## Pdgfd – Platelet-derived growth factor D, Mus musculus [Q925I7]

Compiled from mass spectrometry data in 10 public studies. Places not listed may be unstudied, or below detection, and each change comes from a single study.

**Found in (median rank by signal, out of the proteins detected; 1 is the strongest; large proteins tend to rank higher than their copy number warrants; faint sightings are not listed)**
• lung fibroblasts | #2200 of 7100 (1 study)
• podocytes | #2600 of 7400 (1 study)
• urine | #1400 of 2000 (1 study)
• thoracic aorta | #3500 of 7900 (1 study)
• embryonic fibroblasts | #4200 of 8800 (1 study)
• glomeruli | #6700 of 9700 (1 study)

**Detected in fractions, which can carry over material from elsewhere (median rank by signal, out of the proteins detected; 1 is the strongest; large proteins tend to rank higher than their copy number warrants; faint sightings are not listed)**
• brain endothelial cells, culture medium | #440 of 2000 (1 study)
• 8661 pancreatic cancer cells, culture medium | #670 of 2600 (1 study)

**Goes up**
• trametinib plus nintedanib (3 days) vs untreated, in secreted proteins in concentrated culture supernatant of mouse 9091 pancreatic cancer cells: 1.9× (n=3)
• trametinib plus nintedanib (7 days) vs untreated, in secreted proteins in concentrated culture supernatant of mouse 9091 pancreatic cancer cells: 4.6× (n=3)
• smooth muscle Srf knockout vs Cre-negative control, in whole aorta of Srf-floxed mice treated with tamoxifen: 1.9× (n=6)
• 450 mOsm/l medium vs 350 mOsm/l control, both at 37 °C, in quiescent primary lung fibroblasts from mice, grown to confluence in culture: 1.4× (n=2)

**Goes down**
• 32 °C vs 37 °C, both in 350 mOsm/l medium, in quiescent primary lung fibroblasts from mice, grown to confluence in culture: 1.9× (n=2)
• BB94 vs DMSO, in conditioned medium of cultured pancreatic cancer cells derived from KPCP mouse tumors: 1.7× (n=3)

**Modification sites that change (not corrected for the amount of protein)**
• S197 O-GalNAc glycosylation (Q925I7): Galnt3 knockout vs wild type, in submandibular gland of six-month-old male mice: 5.4× lower (n=2)
• T201 O-GalNAc glycosylation (Q925I7): Galnt3 knockout vs wild type, in submandibular gland of six-month-old male mice: 2.3× lower (n=2)
• T213 O-GalNAc glycosylation (Q925I7): Galnt3 knockout vs wild type, in submandibular gland of six-month-old male mice: 1.5× lower (n=2)